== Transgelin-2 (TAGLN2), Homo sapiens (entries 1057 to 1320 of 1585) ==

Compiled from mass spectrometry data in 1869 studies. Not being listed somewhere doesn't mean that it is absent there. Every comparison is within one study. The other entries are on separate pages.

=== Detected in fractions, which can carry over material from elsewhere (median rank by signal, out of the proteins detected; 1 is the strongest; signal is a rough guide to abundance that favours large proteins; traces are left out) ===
- bone marrow mesenchymal stem cells, culture medium: rank 120 of 760 (2 studies, 87 to 150)
- MCF-12F cells, mitochondria: rank 200 of 2100 (1 study)
- MDA-MB-231 cells, extracellular vesicles: rank 150 of 1200 (5 studies, 62 to 330)
- neuroblastoma tumoroids, culture medium: rank 150 of 1200 (1 study)
- bronchial epithelial cells, mucus: rank 280 of 4000 (1 study)
- stem cells from human exfoliated deciduous teeth, culture medium: rank 200 of 2100 (1 study)
- SHEP21N cells, membranes: rank 250 of 3200 (1 study)
- SK-MEL-147 cells, extracellular vesicles: rank 99 of 500 (1 study)
- kidney machine perfusate, depleted of abundant proteins: rank 110 of 600 (1 study)
- engineered vascular tissue, ECM-enriched extract (guanidine): rank 400 of 7800 (1 study)
- regulatory T cells, extracellular vesicles: rank 130 of 840 (1 study)
- HaCaT cells, culture medium: rank 140 of 980 (2 studies, 100 to 180)
- SH-SY5Y cells, mitochondria: rank 250 of 3000 (1 study)
- neuroblastoma xenograft, plasma membrane: rank 300 of 4400 (1 study)
- PANC-1 cells, culture medium: rank 180 of 1600 (3 studies, 61 to 360)
- DOK cells, migrasomes: rank 220 of 2300 (1 study)
- nasal epithelial cells, mucus: rank 290 of 4000 (1 study)
- iPSC-derived astrocytes, extracellular vesicles: rank 280 of 3600 (1 study)
- JEG-3 cells, extracellular vesicles: rank 190 of 1600 (1 study)
- salivary pellicle, pellicle: rank 99 of 450 (1 study)
- HEK293T cells, extracellular vesicles: rank 270 of 3400 (2 studies, 200 to 350)
- fetal cortex cerebroids, cellular CHAPS-soluble fraction: rank 250 of 2700 (1 study)
- HUVEC, extracellular matrix deposit: rank 200 of 1700 (1 study)
- glioblastoma cells, culture medium: rank 230 of 2300 (2 studies, 96 to 370)
- MHCC97L cells, culture medium: rank 160 of 1100 (1 study)
- MHCC97L cells, extracellular vesicles: rank 190 of 1500 (1 study)
- fibroblasts, virions (human cytomegalovirus with Homo sapiens): rank 99 of 400 (1 study)
- lung, insoluble fraction: rank 180 of 1400 (1 study)
- dermis, salt-extractable matrix: rank 130 of 640 (1 study)
- KE-37 cells, centrosomes: rank 280 of 3000 (1 study)
- 16HBE14o- cells, microvesicles: rank 310 of 3800 (1 study)
- fibroblasts, organelles (Homo sapiens with Murine respirovirus): rank 410 of 6700 (1 study)
- IMR-90 cells, insoluble fraction: rank 440 of 7300 (1 study)
- NALM-6 cells, SMA-resistant membranes: rank 120 of 580 (1 study)
- HEK293F cells, nucleus: rank 370 of 5100 (1 study)
- aorta, heparin cation exchange peak: rank 230 of 1900 (1 study)
- HL-60 cells, nucleus: rank 210 of 1600 (2 studies, 140 to 280)
- aorta, anion exchange early peak: rank 180 of 1200 (1 study)
- primary NK cells, extracellular vesicles: rank 220 of 1700 (1 study)
- placenta, extracellular matrix: rank 180 of 1100 (1 study)
- seminal plasma, extracellular vesicles: rank 250 of 2200 (1 study)
- fibroblasts, nucleus (Homo sapiens with Murine respirovirus): rank 440 of 6600 (1 study)
- glioma cells, extracellular vesicles: rank 170 of 980 (1 study)
- HEK293F cells, microsomes: rank 320 of 3500 (1 study)
- fibroblasts, nucleus: rank 440 of 6600 (1 study)
- PC-3 cells, membranes: rank 370 of 4600 (1 study)
- ascites, extracellular vesicles: rank 210 of 1500 (1 study)
- gastric mucus, mucus: rank 170 of 970 (1 study)
- MCF7 cells, membrane and organelle fraction: rank 230 of 1800 (1 study)
- umbilical vein endothelial cells, mitochondria: rank 300 of 2900 (1 study)
- Expi293F cells, extracellular vesicles: rank 300 of 2900 (1 study)
- MDS-L cells, nucleus: rank 280 of 2400 (1 study)
- SK-N-AS cells, plasma membrane: rank 370 of 4400 (1 study)
- NB-19 cells, culture medium: rank 160 of 750 (1 study)
- colorectal cancer organoids, culture medium: rank 350 of 3700 (1 study)
- MDA-MB-231 cells, membranes: rank 380 of 4300 (1 study)
- blood plasma, depleted of abundant proteins: rank 240 of 1600 (7 studies, 110 to 490)
- Huh7 cells, culture medium: rank 220 of 1400 (1 study)
- bone marrow mesenchymal stromal cells, culture medium: rank 260 of 1900 (1 study)
- fibroblasts, organelles: rank 490 of 6700 (1 study)
- brain microvascular endothelial cells, extracellular vesicles (Homo sapiens with Escherichia coli): rank 210 of 1200 (1 study)
- salivary pellicle, 3-min pellicle: rank 130 of 440 (1 study)
- BLaER1 cells, chromatin: rank 420 of 4800 (1 study)
- CD8+ T cells, extracellular vesicles: rank 150 of 580 (1 study)
- pancreatic cancer cells, culture medium: rank 220 of 1300 (1 study)
- ASC52telo cells, extracellular vesicles: rank 370 of 3700 (1 study)
- blood vessel organoids, secretome: rank 140 of 510 (1 study)
- 16HBE14o- cells, extracellular vesicles: rank 180 of 830 (1 study)
- Man-13 embryonic stem cells, culture medium: rank 300 of 2300 (1 study)
- Jurkat cells, SMA-resistant membranes: rank 240 of 1500 (1 study)
- U2OS cells, SDS-insoluble fraction: rank 200 of 1000 (1 study)
- H1703 cells, culture medium: rank 210 of 1100 (1 study)
- placental mesenchymal stromal cells, extracellular vesicles: rank 190 of 880 (1 study)
- A549 cells, late endosomes (Homo sapiens with Influenza A virus): rank 540 of 7200 (1 study)
- amniotic fluid, extracellular vesicles: rank 370 of 3400 (3 studies, 230 to 390)
- H1650 cells, culture medium: rank 170 of 730 (1 study)
- wound fluid, peptide fraction (<30 kDa filtrate): rank 190 of 840 (1 study)
- MHCCLM3 cells, extracellular vesicles: rank 250 of 1500 (1 study)
- MCF-7 cells, extracellular vesicles: rank 300 of 2100 (3 studies, 20 to 380)
- PANC-1 cells, extracellular vesicles: rank 340 of 2500 (1 study)
- NCI-H358 cells in decellularized lung scaffold, extracellular matrix extract (Homo sapiens with Rattus norvegicus): rank 360 of 3000 (1 study)
- HPDE cells, culture medium: rank 300 of 2000 (1 study)
- carotid atherosclerotic plaque, extracellular vesicles: rank 210 of 980 (2 studies, 210 to 220)
- adipose-derived stem cells, culture medium: rank 180 of 700 (1 study)
- 16HBE14o- cells, microvesicles (Homo sapiens with Mycobacteroides abscessus): rank 460 of 4500 (1 study)
- natural killer cells, extracellular vesicles: rank 180 of 700 (1 study)
- retina, lysis buffer extract: rank 470 of 4400 (1 study)
- N/TERT keratinocytes, cell surface: rank 370 of 2800 (1 study)
- K562 cells, mitochondria insoluble fraction: rank 360 of 2700 (1 study)
- iPSC-derived astrocytes, extracellular vesicles (Homo sapiens with JC polyomavirus): rank 430 of 3600 (1 study)
- 786-O cells, extracellular vesicles: rank 190 of 690 (1 study)
- BxPC-3 cells, extracellular vesicles (Homo sapiens with Rattus norvegicus): rank 230 of 960 (1 study)
- blood plasma, extracellular vesicles: rank 230 of 950 (7 studies, 62 to 270)
- NLF cells, plasma membrane: rank 500 of 4300 (1 study)
- SU-DHL-5 cells, chromatin: rank 440 of 3400 (1 study)
- keratinocytes, integrin adhesion complexes: rank 300 of 1500 (1 study)
- blood serum, depleted of abundant proteins: rank 240 of 980 (2 studies, 220 to 270)
- AsPC-1 cells, culture medium: rank 290 of 1300 (1 study)
- HCC4018 cells, culture medium: rank 300 of 1500 (1 study)
- iPSC-derived cardiac fibroblast matrix, decellularized extracellular matrix: rank 590 of 5700 (1 study)
- retina, extracellular vesicles: rank 280 of 1300 (1 study)
- HEK293 cells, nucleoplasm: rank 490 of 3700 (2 studies, 380 to 590)
- induced pluripotent stem cells, mitochondria-enriched membranes: rank 460 of 3300 (1 study)
- SW480 cells, culture medium: rank 580 of 5100 (1 study)
- K562 cells, mitochondria soluble fraction: rank 380 of 2200 (1 study)
- Jurkat cells, extracellular vesicles: rank 530 of 4100 (2 studies, 55 to 1000)
- AMO-1 cells, cell surface: rank 480 of 3400 (1 study)
- mesenchymal stromal cells, extracellular vesicles: rank 390 of 2200 (1 study)
- cardiac progenitor cells, extracellular vesicles: rank 270 of 1100 (1 study)
- iPSC-derived astrocytes, culture medium: rank 480 of 3100 (1 study)
- K562 cells, NP-40-soluble fraction: rank 630 of 5400 (1 study)
- aortic valve, extracellular vesicles: rank 260 of 900 (1 study)
- MOLM-13 cells, mitochondria: rank 400 of 2100 (1 study)
- NBL-S cells, plasma membrane: rank 600 of 4800 (1 study)
- liver, S9 fraction: rank 250 of 850 (1 study)
- pancreatic cancer stem cells, culture medium: rank 330 of 1400 (1 study)
- white matter, extracellular vesicles: rank 520 of 3500 (1 study)
- skin, amyloid fibril extract: rank 380 of 1900 (1 study)
- HEK293T cells, mitochondria: rank 480 of 2800 (2 studies, 230 to 740)
- hemodialysis filter membrane eluate, eluate: rank 300 of 1000 (1 study)
- retina, RIPA buffer extract: rank 640 of 4600 (1 study)
- RL95-2 cells, extracellular vesicles: rank 360 of 1400 (1 study)
- MM.1S cells, cell surface: rank 510 of 2900 (1 study)
- ARPE-19 cells, late endosomes: rank 470 of 2400 (1 study)
- SH-SY5Y cells, plasma membrane: rank 650 of 4600 (1 study)
- adipocytes, culture medium: rank 380 of 1600 (1 study)
- U2OS cells, nucleus: rank 540 of 3100 (1 study)
- T128 cells, cell surface: rank 520 of 2800 (1 study)
- AGS cells, extracellular vesicles (Homo sapiens with Helicobacter pylori): rank 390 of 1600 (1 study)
- HEK293 cells, mitochondria: rank 560 of 3100 (6 studies, 190 to 890)
- SK-OV-3 cells, extracellular vesicles: rank 340 of 1200 (1 study)
- urine, extracellular vesicles: rank 420 of 1700 (1 study)
- appendix, lysosome-enriched fraction: rank 490 of 2100 (1 study)
- KU812 cells, RNA-binding proteome: rank 400 of 1400 (1 study)
- 3D bone model, culture medium: rank 520 of 2300 (1 study)
- HCT116 cells, cytoplasm: rank 610 of 3000 (2 studies, 590 to 640)
- P493-6 cells, membranes: rank 600 of 2700 (1 study)
- RPMI 8226 cells, cell surface: rank 490 of 1700 (1 study)
- HCT116 cells, culture medium: rank 580 of 2500 (1 study)
- PC-3 cells, extracellular vesicles: rank 570 of 2300 (2 studies, 110 to 1000)
- lung, extracellular vesicles: rank 510 of 1800 (1 study)
- SUIT-2 cells, culture medium: rank 520 of 1900 (1 study)
- Caco-2 cells, membranes: rank 620 of 2600 (1 study)
- foreskin fibroblasts, nucleus: rank 810 of 4500 (1 study)
- hippocampus, lysis buffer extract: rank 800 of 4300 (1 study)
- AC16 cells, extracellular vesicles: rank 550 of 2000 (1 study)
- Kelly cells, plasma membrane: rank 740 of 3400 (1 study)
- pancreatic cancer cell lines, nucleus: rank 680 of 2800 (1 study)
- HEK293T cells, REEP5-positive ER membrane vesicles: rank 780 of 3700 (1 study)
- breast adipose tissue, extracellular vesicles: rank 620 of 2300 (1 study)
- HEK293 cells, exported nanoparticle-condensate complexes: rank 660 of 2500 (1 study)
- BEAS-2B cells, nucleus: rank 810 of 3600 (1 study)
- Huh7 cells, cytoplasm: rank 1000 of 5700 (1 study)
- HEK293T cells, FUS droplets: rank 690 of 2400 (1 study)
- KBM-7 cells, chromatin: rank 810 of 3200 (1 study)
- angular gyrus, sarkosyl-insoluble fraction: rank 900 of 4000 (1 study)
- K562 cells, mitochondria: rank 800 of 3100 (1 study)
- L363 cells, cell surface: rank 780 of 3000 (1 study)
- pancreatic cancer cell lines, cell surface: rank 890 of 3600 (1 study)
- RPE1 cells, chromatin: rank 1100 of 4600 (1 study)
- hippocampus, RIPA buffer extract: rank 1000 of 4200 (1 study)
- HEK293T cells, microsomes: rank 1300 of 6400 (1 study)
- iPSC-derived cortical neurons, insoluble fraction: rank 960 of 3200 (1 study)
- HCT116 cells, nucleus: rank 1200 of 4700 (1 study)
- MDA-MB-231 cells, nucleus: rank 1200 of 4600 (1 study)
- spinal cord, synaptoneurosomes: rank 1300 of 5500 (1 study)
- plasma cells, cell surface: rank 1000 of 3500 (1 study)
- cerebral cortex, microvessels: rank 1400 of 6100 (1 study)
- glioblastoma cells, mitochondria-associated membranes: rank 1600 of 7500 (1 study)
- metastatic melanoma tissue, extracellular vesicles: rank 1500 of 6000 (1 study)
- SK-N-BE(2)-C cells, plasma membrane: rank 1400 of 4900 (1 study)
- NGP cells, plasma membrane: rank 1600 of 5500 (1 study)

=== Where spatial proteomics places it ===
- cytosol: U2OS cells, NCI-H1568 cells, NCI-H1975 cells, NCI-H2009 cells, HFFF2 cells, HEK293 cells, SGBS adipocytes, SGBS preadipocytes, THP-1 cells, HaCaT cells, CFBE41o- cells, A549 cells
- cytoplasm: MRC-5 cells, fibroblasts, liver

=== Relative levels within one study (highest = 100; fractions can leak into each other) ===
- haematopoietic and lymphoid cancer cell lines 100, autonomic ganglia cancer cell lines 74, kidney cancer cell lines 70, breast cancer cell lines 53, down to soft tissue cancer cell lines 10
- HCC70 cells 100, HCC1954 cells 63, HCC1937 cells 53, HCC1569 cells 51, down to LCC2 cells 35
- HCC38 cells 100, MDA-MB-157 cells 84, HCC1143 cells 81, SUM149PT cells 80, down to CAL-51 cells 31
- HCC1599 cells 100, HCC1937 cells 55, BT-549 cells 46, MDA-MB-468 cells 46, down to MDA-MB-453 cells 23
- hepatic stellate cells 100, liver sinusoidal endothelial cells 72, Kupffer cells 43, hepatocytes 7
- foreskin fibroblasts 100, embryoid bodies 45, induced pluripotent stem cells 20
- HT-29 cells 100, induced pluripotent stem cells 20, RKO cells 14
- foreskin fibroblasts 100, embryoid bodies 63, embryonic stem cells 33
- foreskin fibroblasts 100, embryoid bodies 80, embryonic stem cells 40
- SEM cells cell surface 100, EBV B lymphoblastoid cells cell surface 87, TOM-1 cells cell surface 77, BEL-1 cells cell surface 75, down to SUP-B15 cells cell surface 32
- HEL92.1.7 cells 100, UT-7 cells 90, SKM-1 cells 88, PL-21 cells 81, down to Kasumi-1 cells 24
- RPMI-7951 cells 100, A375 cells 74, SK-MEL-3 cells 36, SH-4 cells 35, down to SK-MEL-1 cells 13
- TALL-104 cells 100, NALL-1 cells 83, CCRF-HSB-2 cells 76, ALL-PO cells 76, down to REH cells 15
- TT cells 100, KYSE-270 cells 46, SU.86.86 cells 38, COR-L24 cells 25
- AsPC-1 cells 100, Hs 766T cells 59, PL45 cells 22, MIA PaCa-2 cells 17
- dorsal subventricular zone 100, medial ganglionic eminence 34, spinal cord 32, lateral ganglionic eminence 29, down to striatum 16
- HUVEC 100, iPSC-derived endothelial cells 57, induced pluripotent stem cells 3
- fractions of trophectoderm stem cells: whole 100, extracellular vesicles 59, nanovesicles 4
- CAL-33 cells 100, SK-N-AS cells 85, Jurkat cells 30, HEK293T cells 28
- stromal vascular fraction 100, white adipose tissue 75, adipocytes 23
- RPE1 cells 100, U2OS cells 93, HEK293T cells 22, HCT116 cells 13
- SNU-387 cells 100, SNU-182 cells 69, PH5CH hepatocytes 49, HLE cells 26, down to HepG2 cells 2
- NCI-H1975 cells 100, SK-MEL-147 cells 61, NCI-H2030 cells 58, K562 cells 44, down to Jurkat cells 23
- MM.1S cells extracellular vesicles 100, H929 cells extracellular vesicles 18, U266 cells extracellular vesicles 4
- lung cancer cell lines culture medium 100, pancreatic cancer cell lines culture medium 51, cancer-associated fibroblasts culture medium 49, colorectal cancer cell lines culture medium 47
- HPAC cells 100, SW1990 cells 71, MIA PaCa-2 cells 56, AsPC-1 cells 42, down to Panc 10.05 cells 14
- GAMG cells 100, U2OS cells 80, A549 cells 57, MCF7 cells 43, down to HepG2 cells 2
- SNU-387 cells 100, SNU-182 cells 70, PH5CH cells 50, PH5CH-LTm cells 48, down to HepG2 cells 2
- NCI-H23 cells culture medium 100, NCI-H1975 cells culture medium 46, NCI-H1437 cells culture medium 29
- pancreatic stellate cells 100, PANC-1 and stellate cell co-culture 58, PANC-1 cells 46
- KURAMOCHI cells 100, SK-OV-3 cells 92, NIH:OVCAR-3 cells 58, ES-2 cells 53, down to A2780 cells 2
- gastric tumor stroma 100, gastric tumor tissue immune cells 60, gastric tumor tissue 49
- fractions of neural stem cells: cytosol 100, whole 96, nucleus 38
- MCF10A cells 100, BT-549 cells 90, MDA-MB-231 cells 50
- fractions of HEK293T cells: whole 100, microsomes 58, SEC61b-positive ER membrane vesicles 45
- fractions of aorta: whole extract 100, anion exchange late peak 25, anion exchange early peak 18
- fractions of aorta: whole extract 100, anion exchange late peak 12, heparin cation exchange peak 8

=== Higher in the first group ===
- PeS-9 (4 µM, 48 h) vs DMSO vehicle, in human 22Rv1 prostate cancer cells: 1.7-fold (n=3)
- 3D culture vs 2D adherent culture, control shGFP cells, in human A673 Ewing sarcoma cells: 1.3-fold (n=3)
- doxycycline-induced EWSR1-FLI1 knockdown vs untreated, in human A673 Ewing sarcoma cells with doxycycline-inducible EWSR1-FLI1 shRNA: 2.8-fold (n=3)
- TGF-β1 (2 ng/ml, days 7-13) vs untreated, both at day 13, in primary human alveolar type 2 epithelial cells cultured in decellularized human lung slices (newly synthesized proteins): 1.7-fold (n=4)
- about 31-33 weeks vs about 26 weeks of gestation, in albumin-depleted amniotic fluid from pregnant women: 1.3-fold (n=7)
- 24 h after induction vs uninduced, both DMSO vehicle, in chromatin fraction of human BLaER1 cells: 1.7-fold (n=3)
- activated platelet-rich plasma vs platelet-poor plasma, in blood plasma fractions of elderly patients after depletion of abundant proteins: 160-fold (n=32)
- COVID-19 patients vs healthy controls, in high-abundance-protein-depleted serum from adult humans: 1.4-fold (n=7)
- SARS-CoV-2 infection (24 h) vs mock, in human Calu-3 cells: 2-fold (n=3)
- hESC-macrophage engraftment vs no macrophages, day 14, in engineered cardiac microtissues from human embryonic stem cell-derived cardiomyocytes and fibroblasts: 2.3-fold (n=9)
- subarachnoid hemorrhage vs control, in cerebrospinal fluid from human patients: 3.6-fold (n=4)
- 12 h after BCR stimulation vs before stimulation, in primary chronic lymphocytic leukemia B cells from peripheral blood of patients, cultured ex vivo: 1.6-fold (n=6)
- 24 h after BCR stimulation vs before stimulation, in primary chronic lymphocytic leukemia B cells from peripheral blood of patients, cultured ex vivo: 2.5-fold (n=6)
- 48 h after BCR stimulation vs before stimulation, in primary chronic lymphocytic leukemia B cells from peripheral blood of patients, cultured ex vivo: 2.6-fold (n=6)
- 96 h after BCR stimulation vs before stimulation, in primary chronic lymphocytic leukemia B cells from peripheral blood of patients, cultured ex vivo: 2.1-fold (n=6)
- wild-type anastellin (30 µM, 24 h) vs untreated, in conditioned basal media from primary human coronary artery smooth muscle cells: 1.9-fold (n=3)
- L37AY40A mutant anastellin (30 µM, 24 h) vs untreated, in conditioned basal media from primary human coronary artery smooth muscle cells: 1.6-fold (n=3)
- P2 + P5 peptides vs untreated, in secreted proteins in serum-free culture supernatant of primary human dermal fibroblasts: quantified only in P2+P5 peptides (n=3)
- embryoid bodies vs iPSCs, in embryoid bodies differentiated from human hi12 iPSCs vs human hi12 induced pluripotent stem cells: 2.1-fold (n=3)
- embryoid body differentiation vs undifferentiated stem cells, in embryoid bodies differentiated from human H9 embryonic stem cells vs human H9 embryonic stem cells: 1.9-fold (n=3)
- embryoid body differentiation vs undifferentiated stem cells, in embryoid bodies differentiated from human HS980 embryonic stem cells vs human HS980 embryonic stem cells: 2-fold (n=3)
- neoplastic parenchyma vs histologically healthy acinar parenchyma, in microdissected parenchymal regions of pancreas from pancreatic ductal adenocarcinoma patients: 2.6-fold (n=9)
- cerebral amyloid angiopathy vs non-demented controls (Braak 0-3), in frontal cortex tissue homogenates from human donors: 1.6-fold (n=5)
- YRDC knockdown vs control knockdown, both in high threonine medium, in human GSC456 glioblastoma stem cells: 1.4-fold (n=4)
- SMARCA4 knockdown vs control, in human HDMB03 Group 3 medulloblastoma cells: 5.6-fold (n=4)
- Httex1 72Q vs Httex1 16Q, in urea-soluble insoluble fraction of human HEK293 cells transfected with huntingtin exon 1 constructs: 37-fold (n=3)
- Httex1 72Q-GFP vs GFP alone, in urea-soluble insoluble fraction of human HEK293 cells transfected with huntingtin exon 1 constructs: 120-fold (n=3)
- COX6B1 knockout vs wild type, in human HEK293 cells: 2.5-fold (n=3)
- ATP5F1B knockout vs wild type, in human HEK293 cells: 2.5-fold (n=3)
- SDHA knockout vs control, in human HEK293 cells: 1.6-fold (n=3)
- DMAC1 knockout vs wild type, in human HEK293T cells: 1.6-fold (n=3)
- NDUFB3 knockout vs wild type, in human HEK293T cells: 1.5-fold (n=3)
- NDUFB10 knockout vs wild type, in human HEK293T cells: 1.5-fold (n=3)
- 15 µM BI8626 (24 h) vs DMSO vehicle, in human HEK293T cells: 1.6-fold (n=4)
- HNF4A DNA-binding domain deletion vs wild type, at day 9, in hepatic progenitor cells (day 9 of differentiation) derived from human embryonic stem cells: 3.1-fold (n=4)
- HNF4A SUMO consensus motif mutant (K365R, D367A) vs wild type, at day 9, in hepatic progenitor cells (day 9 of differentiation) derived from human embryonic stem cells: 1.7-fold (n=4)
- JMJD5 (KDM8) knockout vs wild type, in human HepG2 cells: 1.6-fold (n=3)
- induced hepatocytes vs iPSCs, both control, in induced hepatocytes differentiated from human iPSCs in culture vs human induced pluripotent stem cells: 3.2-fold (n=5)
- Ngn2-induced neurons (18 days) vs hiPSCs, in human hiPSC-derived Ngn2-induced neurons vs human hiPSCs: 1.6-fold (n=2)
- differentiation time point 10 vs time point 1, in human iPSC-derived NGN2-induced glutamatergic neurons: 2.1-fold (n=2)
- 9 days of differentiation vs undifferentiated iPSCs, in human iPSC-derived NGN2-induced glial-free excitatory neurons (igNeurons) differentiated from iPSCs: 8.9-fold (n=3)
- day 40 neurons vs undifferentiated iPSCs, in human iPSC-derived NGN2-induced glial-free excitatory neurons (igNeurons) differentiated from iPSCs: 6.5-fold (n=3)
- ATG12 knockout vs wild type, in human H9 embryonic stem cell-derived induced neurons at day 20 of differentiation: 1.3-fold (n=4)
- Crohn's disease vs healthy control, in intestinal biopsies (ileum or colon) from newly diagnosed, treatment-naive patients and healthy controls: 1.8-fold (n=67)
- iPSC-derived endothelial cells (day 21) vs undifferentiated iPSCs, in human iPSC-derived endothelial cells vs human induced pluripotent stem cells: 17-fold (n=3)
- day 17 of differentiation vs day 0, in human induced pluripotent stem cells differentiated into keratinocytes in culture: 4.6-fold (n=5)
- day 4 of differentiation vs day 0 iPSCs, in human Ff-I01 iPSCs differentiated into hepatocyte-like cells in 2D culture: 6.7-fold (n=2)
- day 7 of differentiation vs day 0 iPSCs, in human Ff-I01 iPSCs differentiated into hepatocyte-like cells in 2D culture: 3.4-fold (n=3)
- day 9 of differentiation vs day 0 iPSCs, in human Ff-I01 iPSCs differentiated into hepatocyte-like cells in 2D culture: 2.2-fold (n=3)
- day 11 of differentiation vs day 0 iPSCs, in human Ff-I01 iPSCs differentiated into hepatocyte-like cells in 2D culture: 1.6-fold (n=3); this study has 2 more such comparisons
- chronic BRAF-inhibitor resistant vs parental, both DMSO-treated, in human K029A melanoma cells: 2.5-fold (n=3)
- diabetic kidney disease vs non-diseased kidney, in formalin-fixed paraffin-embedded kidney explant tissue from humans: 1.9-fold (n=5)
- hepatocellular carcinoma tumor vs adjacent non-tumor tissue, in liver tissue from patients with hepatocellular carcinoma: 1.5-fold (n=124)